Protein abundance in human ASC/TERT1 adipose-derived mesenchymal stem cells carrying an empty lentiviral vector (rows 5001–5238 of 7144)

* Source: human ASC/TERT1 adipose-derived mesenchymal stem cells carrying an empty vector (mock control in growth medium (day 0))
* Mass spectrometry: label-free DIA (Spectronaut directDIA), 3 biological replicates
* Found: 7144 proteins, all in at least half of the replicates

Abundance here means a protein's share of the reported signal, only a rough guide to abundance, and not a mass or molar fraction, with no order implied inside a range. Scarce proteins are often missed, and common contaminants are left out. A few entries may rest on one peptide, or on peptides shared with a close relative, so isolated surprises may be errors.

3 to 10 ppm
ABCB10 (ATP-binding cassette sub-family B member 10, mitochondrial) [Q9NRK6]; ABCB8 (Mitochondrial potassium channel ATP-binding subunit) [Q9NUT2]; ACAD10 (Acyl-CoA dehydrogenase family member 10) [Q6JQN1]; ADGRE5 (Adhesion G protein-coupled receptor E5) [P48960]; ALS2 (Alsin) [Q96Q42]; ANAPC1 (Anaphase-promoting complex subunit 1) [Q9H1A4]; ANAPC16 (Anaphase-promoting complex subunit 16) [Q96DE5]; APAF1 (Apoptotic protease-activating factor 1) [O14727]; APBA1 (Amyloid-beta A4 precursor protein-binding family A member 1) [Q02410]; ARHGEF10L (Rho guanine nucleotide exchange factor 10-like protein) [Q9HCE6]; ARL6 (ADP-ribosylation factor-like protein 6) [Q9H0F7]; ARMC6 (Armadillo repeat-containing protein 6) [Q6NXE6]; ATG101 (Autophagy-related protein 101) [Q9BSB4]; ATG16L1 (Autophagy-related protein 16-1) [Q676U5]; ATP11B (Phospholipid-transporting ATPase IF) [Q9Y2G3]; ATP6V1G2 (V-type proton ATPase subunit G 2) [O95670]; ATP9B (Probable phospholipid-transporting ATPase IIB) [O43861]; B3GALT6 (Beta-1,3-galactosyltransferase 6) [Q96L58]; BBX (HMG box transcription factor BBX) [Q8WY36]; BCAR1 (Breast cancer anti-estrogen resistance protein 1) [P56945]; BDH1 (D-beta-hydroxybutyrate dehydrogenase, mitochondrial) [Q02338]; BLOC1S6 (Biogenesis of lysosome-related organelles complex 1 subunit 6) [Q9UL45]; BNIP3L (BCL2/adenovirus E1B 19 kDa protein-interacting protein 3-like) [O60238]; BST2 (Bone marrow stromal antigen 2) [Q10589]; C1orf174 (UPF0688 protein C1orf174) [Q8IYL3]; C1RL (Complement C1r subcomponent-like protein) [Q9NZP8]; C2CD2 (C2 domain-containing protein 2) [Q9Y426]; C5orf22 (UPF0489 protein C5orf22) [Q49AR2]; C5orf24 (UPF0461 protein C5orf24) [Q7Z6I8]; C6orf47 (Uncharacterized protein C6orf47) [O95873].
C6orf89 (Bombesin receptor-activated protein C6orf89) [Q6UWU4]; CAMK4 (Calcium/calmodulin-dependent protein kinase type IV) [Q16566]; CASKIN2 (Caskin-2) [Q8WXE0]; CBX6 (Chromobox protein homolog 6) [O95503]; CBX8 (Chromobox protein homolog 8) [Q9HC52]; CCDC80 (Coiled-coil domain-containing protein 80) [Q76M96]; CDC37L1 (Hsp90 co-chaperone Cdc37-like 1) [Q7L3B6]; CEP57 (Centrosomal protein of 57 kDa) [Q86XR8]; CLCC1 (Chloride channel CLIC-like protein 1) [Q96S66]; CLCN5 (H(+)/Cl(-) exchange transporter 5) [P51795]; CLCNKB (Chloride channel protein ClC-Kb) [P51801]; CLP1 (Polyribonucleotide 5'-hydroxyl-kinase Clp1) [Q92989]; CNOT4 (CCR4-NOT transcription complex subunit 4) [O95628]; COA4 (Cytochrome c oxidase assembly factor 4 homolog, mitochondrial) [Q9NYJ1]; COMMD6 (COMM domain-containing protein 6) [Q7Z4G1]; COQ5 (2-methoxy-6-polyprenyl-1,4-benzoquinol methylase, mitochondrial) [Q5HYK3]; COX7B (Cytochrome c oxidase subunit 7B, mitochondrial) [P24311]; CROT (Peroxisomal carnitine O-octanoyltransferase) [Q9UKG9]; CUEDC2 (CUE domain-containing protein 2) [Q9H467]; CUSTOS (Protein CUSTOS) [Q96C57]; DAGLB (Diacylglycerol lipase-beta) [Q8NCG7]; DCK (Deoxycytidine kinase) [P27707]; DLC1 (Rho GTPase-activating protein 7) [Q96QB1]; DMAC2 (Distal membrane-arm assembly complex protein 2) [Q9NW81]; DMAC2L (ATP synthase subunit s, mitochondrial) [Q99766]; DNAH5 (Dynein axonemal heavy chain 5) [Q8TE73]; DNAJB14 (DnaJ homolog subfamily B member 14) [Q8TBM8]; DNAJC30 (DnaJ homolog subfamily C member 30, mitochondrial) [Q96LL9]; DSP (Desmoplakin) [P15924]; DYM (Dymeclin) [Q7RTS9].
DYRK1A (Dual specificity tyrosine-phosphorylation-regulated kinase 1A) [Q13627]; EBAG9 (Receptor-binding cancer antigen expressed on SiSo cells) [O00559]; ECHDC2 (Enoyl-CoA hydratase domain-containing protein 2, mitochondrial) [Q86YB7]; EHMT2 (Histone-lysine N-methyltransferase EHMT2) [Q96KQ7]; EIF4ENIF1 (Eukaryotic translation initiation factor 4E transporter) [Q9NRA8]; ETV6 (Transcription factor ETV6) [P41212]; FAM118B (Protein FAM118B) [Q9BPY3]; FAT4 (Protocadherin Fat 4) [Q6V0I7]; FBXL20 (F-box/LRR-repeat protein 20) [Q96IG2]; FBXO3 (F-box only protein 3) [Q9UK99]; FBXO6 (F-box only protein 6) [Q9NRD1]; FBXO7 (F-box only protein 7) [Q9Y3I1]; FCF1 (rRNA-processing protein FCF1 homolog) [Q9Y324]; FCSK (L-fucose kinase) [Q8N0W3]; FDX2 (Ferredoxin-2, mitochondrial) [Q6P4F2]; FEZ2 (Fasciculation and elongation protein zeta-2) [Q9UHY8]; FGFR1 (Fibroblast growth factor receptor 1) [P11362]; FNBP4 (Formin-binding protein 4) [Q8N3X1]; FUNDC2 (FUN14 domain-containing protein 2) [Q9BWH2]; GCC1 (GRIP and coiled-coil domain-containing protein 1) [Q96CN9]; GEMIN2 (Gem-associated protein 2) [O14893]; GID4 (Glucose-induced degradation protein 4 homolog) [Q8IVV7]; GNPAT (Dihydroxyacetone phosphate acyltransferase) [O15228]; GPATCH8 (G patch domain-containing protein 8) [Q9UKJ3]; GRIK5 (Glutamate receptor ionotropic, kainate 5) [Q16478]; GTF3C1 (General transcription factor 3C polypeptide 1) [Q12789]; H2AC18 (Histone H2A type 2-A) [Q6FI13]; HCCS (Holocytochrome c-type synthase) [P53701]; HECW2 (E3 ubiquitin-protein ligase HECW2) [Q9P2P5]; HPF1 (Histone PARylation factor 1) [Q9NWY4].
IDUA (Alpha-L-iduronidase) [P35475]; IFT22 (Intraflagellar transport protein 22 homolog) [Q9H7X7]; IFT74 (Intraflagellar transport protein 74 homolog) [Q96LB3]; IFT88 (Intraflagellar transport protein 88 homolog) [Q13099]; INPP4A (Inositol polyphosphate-4-phosphatase type I A) [Q96PE3]; ITGA10 (Integrin alpha-10) [O75578]; ITM2C (Integral membrane protein 2C) [Q9NQX7]; ITPK1 (Inositol-tetrakisphosphate 1-kinase) [Q13572]; ITPR2 (Inositol 1,4,5-trisphosphate-gated calcium channel ITPR2) [Q14571]; KIAA1217 (Sickle tail protein homolog) [Q5T5P2]; KIAA2012 (Uncharacterized protein KIAA2012) [Q0VF49]; KIFAP3 (Kinesin-associated protein 3) [Q92845]; LAMA4 (Laminin subunit alpha-4) [Q16363]; LEMD3 (Inner nuclear membrane protein Man1) [Q9Y2U8]; LTBP2 (Latent-transforming growth factor beta-binding protein 2) [Q14767]; LTBP3 (Latent-transforming growth factor beta-binding protein 3) [Q9NS15]; MAEA (E3 ubiquitin-protein transferase MAEA) [Q7L5Y9]; MAGI2 (Membrane-associated guanylate kinase, WW and PDZ domain-containing protein 2) [Q86UL8]; MANBA (Beta-mannosidase) [O00462]; MAP3K4 (Mitogen-activated protein kinase kinase kinase 4) [Q9Y6R4]; MAPK1IP1L (MAPK-interacting and spindle-stabilizing protein-like) [Q8NDC0]; MBD2 (Methyl-CpG-binding domain protein 2) [Q9UBB5]; MBNL2 (Muscleblind-like protein 2) [Q5VZF2]; MCC (Colorectal mutant cancer protein) [P23508]; MDFIC (MyoD family inhibitor domain-containing protein) [Q9P1T7]; MED16 (Mediator of RNA polymerase II transcription subunit 16) [Q9Y2X0]; MED23 (Mediator of RNA polymerase II transcription subunit 23) [Q9ULK4]; MICALL2 (MICAL-like protein 2) [Q8IY33]; MICU1 (Calcium uptake protein 1, mitochondrial) [Q9BPX6]; MIF4GD (MIF4G domain-containing protein) [A9UHW6].
MKRN1 (E3 ubiquitin-protein ligase makorin-1) [Q9UHC7]; MLST8 (Target of rapamycin complex subunit LST8) [Q9BVC4]; MNAT1 (CDK-activating kinase assembly factor MAT1) [P51948]; MPC2 (Mitochondrial pyruvate carrier 2) [O95563]; MPDU1 (Mannose-P-dolichol utilization defect 1 protein) [O75352]; MTA3 (Metastasis-associated protein MTA3) [Q9BTC8]; MTM1 (Myotubularin) [Q13496]; MTMR14 (Phosphatidylinositol-3,5-bisphosphate 3-phosphatase MTMR14) [Q8NCE2]; MZT1 (Mitotic-spindle organizing protein 1) [Q08AG7]; NAA80 (N-alpha-acetyltransferase 80) [Q93015]; NACA4P (Putative nascent polypeptide-associated complex subunit alpha-like protein) [Q9BZK3]; NAPRT (Nicotinate phosphoribosyltransferase) [Q6XQN6]; NBPF26/NBPF9/NBPF14 (NBPF family member NBPF26) [B4DH59]; NCOA3 (Nuclear receptor coactivator 3) [Q9Y6Q9]; NDUFAF4 (NADH dehydrogenase [ubiquinone] 1 alpha subcomplex assembly factor 4) [Q9P032]; NEDD1 (Protein NEDD1) [Q8NHV4]; NEURL4 (Neuralized-like protein 4) [Q96JN8]; NKIRAS2 (NF-kappa-B inhibitor-interacting Ras-like protein 2) [Q9NYR9]; NRF1 (Nuclear respiratory factor 1) [Q16656]; NT5DC1 (5'-nucleotidase domain-containing protein 1) [Q5TFE4]; NUP42 (Nucleoporin NUP42) [O15504]; OLFML2A (Olfactomedin-like protein 2A) [Q68BL7]; OSGEPL1 (tRNA N6-adenosine threonylcarbamoyltransferase, mitochondrial) [Q9H4B0]; OXA1L (Mitochondrial inner membrane protein OXA1L) [Q15070]; OXLD1 (Oxidoreductase-like domain-containing protein 1) [Q5BKU9]; PAF1 (RNA polymerase II-associated factor 1 homolog) [Q8N7H5]; PARP14 (Protein mono-ADP-ribosyltransferase PARP14) [Q460N5]; PCYOX1L (Prenylcysteine oxidase 1-like) [Q8NBM8]; PHF23 (PHD finger protein 23) [Q9BUL5]; PIGBOS1 (Protein PIGBOS1) [A0A0B4J2F0].
PLEKHF2 (Pleckstrin homology domain-containing family F member 2) [Q9H8W4]; PLXND1 (Plexin-D1) [Q9Y4D7]; PPM1B (Protein phosphatase 1B) [O75688]; PRKACA (cAMP-dependent protein kinase catalytic subunit alpha) [P17612]; PROB1 (Proline-rich basic protein 1) [E7EW31]; PTGES (Prostaglandin E synthase) [O14684]; PTGIS (Prostacyclin synthase) [Q16647]; PUM2 (Pumilio homolog 2) [Q8TB72]; QPCTL (Glutaminyl-peptide cyclotransferase-like protein) [Q9NXS2]; QRSL1 (Glutamyl-tRNA(Gln) amidotransferase subunit A, mitochondrial) [Q9H0R6]; R3HDM1 (R3H domain-containing protein 1) [Q15032]; RACGAP1 (Rac GTPase-activating protein 1) [Q9H0H5]; RAF1 (RAF proto-oncogene serine/threonine-protein kinase) [P04049]; RANBP10 (Ran-binding protein 10) [Q6VN20]; RBMS2 (RNA-binding motif, single-stranded-interacting protein 2) [Q15434]; RBPJ (Recombining binding protein suppressor of hairless) [Q06330]; REXO4 (RNA exonuclease 4) [Q9GZR2]; RFC1 (Replication factor C subunit 1) [P35251]; RFFL (E3 ubiquitin-protein ligase rififylin) [Q8WZ73]; RINT1 (RAD50-interacting protein 1) [Q6NUQ1]; RLIG1 (RNA ligase 1) [Q8N999]; RMND5A (E3 ubiquitin-protein transferase RMND5A) [Q9H871]; RNF220 (E3 ubiquitin-protein ligase RNF220) [Q5VTB9]; ROBO1 (Roundabout homolog 1) [Q9Y6N7]; RPP40 (Ribonuclease P protein subunit p40) [O75818]; RPUSD2 (Pseudouridylate synthase RPUSD2) [Q8IZ73]; RXRA (Retinoic acid receptor RXR-alpha) [P19793]; SAP30BP (SAP30-binding protein) [Q9UHR5]; SAR1B (Small COPII coat GTPase SAR1B) [Q9Y6B6]; SCAF11 (Protein SCAF11) [Q99590].
SERINC1 (Serine incorporator 1) [Q9NRX5]; SERPINE2 (Glia-derived nexin) [P07093]; SERPING1 (Plasma protease C1 inhibitor) [P05155]; SFSWAP (Splicing factor, suppressor of white-apricot homolog) [Q12872]; SFXN4 (Sideroflexin-4) [Q6P4A7]; SLC26A11 (Sodium-independent sulfate anion transporter) [Q86WA9]; SLC44A2 (Choline transporter-like protein 2) [Q8IWA5]; SLC9A7 (Sodium/hydrogen exchanger 7) [Q96T83]; SMARCA4 (SWI/SNF-related matrix-associated actin-dependent regulator of chromatin subfamily A member 4) [P51532]; SMG5 (Nonsense-mediated mRNA decay factor SMG5) [Q9UPR3]; SMYD3 (Histone-lysine N-methyltransferase SMYD3) [Q9H7B4]; SORBS1 (Sorbin and SH3 domain-containing protein 1) [Q9BX66]; SPC24 (Kinetochore protein Spc24) [Q8NBT2]; SPNS1 (Protein spinster homolog 1) [Q9H2V7]; SQLE (Squalene monooxygenase) [Q14534]; SRPK2 (SRSF protein kinase 2) [P78362]; SSBP4 (Single-stranded DNA-binding protein 4) [Q9BWG4]; STX2 (Syntaxin-2) [P32856]; TAB2 (TGF-beta-activated kinase 1 and MAP3K7-binding protein 2) [Q9NYJ8]; TBCK (TBC domain-containing protein kinase-like protein) [Q8TEA7]; TCF20 (Transcription factor 20) [Q9UGU0]; TECPR2 (Tectonin beta-propeller repeat-containing protein 2) [O15040]; TEX10 (Testis-expressed protein 10) [Q9NXF1]; TFE3 (Transcription factor E3) [P19532]; TGFB1 (Transforming growth factor beta-1 proprotein) [P01137]; TGS1 (Trimethylguanosine synthase) [Q96RS0]; TMEM135 (Transmembrane protein 135) [Q86UB9]; TMEM168 (Transmembrane protein 168) [Q9H0V1]; TMEM63B (Mechanosensitive cation channel TMEM63B) [Q5T3F8]; TMEM68 (DGAT1/2-independent enzyme synthesizing storage lipids) [Q96MH6].
TOE1 (Target of EGR1 protein 1) [Q96GM8]; TRAPPC6B (Trafficking protein particle complex subunit 6B) [Q86SZ2]; TSPAN6 (Tetraspanin-6) [O43657]; TSR3 (18S rRNA aminocarboxypropyltransferase) [Q9UJK0]; TUBGCP4 (Gamma-tubulin complex component 4) [Q9UGJ1]; TUBGCP6 (Gamma-tubulin complex component 6) [Q96RT7]; TUSC3 (Dolichyl-diphosphooligosaccharide--protein glycosyltransferase subunit TUSC3) [Q13454]; UBE2F (NEDD8-conjugating enzyme UBE2F) [Q969M7]; UBE2G1 (Ubiquitin-conjugating enzyme E2 G1) [P62253]; UBE2G2 (Ubiquitin-conjugating enzyme E2 G2) [P60604]; URB1 (Nucleolar pre-ribosomal-associated protein 1) [O60287]; USP13 (Ubiquitin carboxyl-terminal hydrolase 13) [Q92995]; USP36 (Ubiquitin carboxyl-terminal hydrolase 36) [Q9P275]; VAV2 (Guanine nucleotide exchange factor VAV2) [P52735]; VPS13D (Intermembrane lipid transfer protein VPS13D) [Q5THJ4]; WAC (WW domain-containing adapter protein with coiled-coil) [Q9BTA9]; WASHC2C (WASH complex subunit 2C) [Q9Y4E1]; WDR20 (WD repeat-containing protein 20) [Q8TBZ3]; WDR47 (WD repeat-containing protein 47) [O94967]; WLS (Protein wntless homolog) [Q5T9L3]; WRAP53 (Telomerase Cajal body protein 1) [Q9BUR4]; XAB2 (Pre-mRNA-splicing factor SYF1) [Q9HCS7]; YME1L1 (ATP-dependent zinc metalloprotease YME1L1) [Q96TA2]; ZEB1 (Zinc finger E-box-binding homeobox 1) [P37275]; ZNF512 (Zinc finger protein 512) [Q96ME7]; ZNF629 (Zinc finger protein 629) [Q9UEG4]; ZNF768 (Zinc finger protein 768) [Q9H5H4]; ZZEF1 (Zinc finger ZZ-type and EF-hand domain-containing protein 1) [O43149].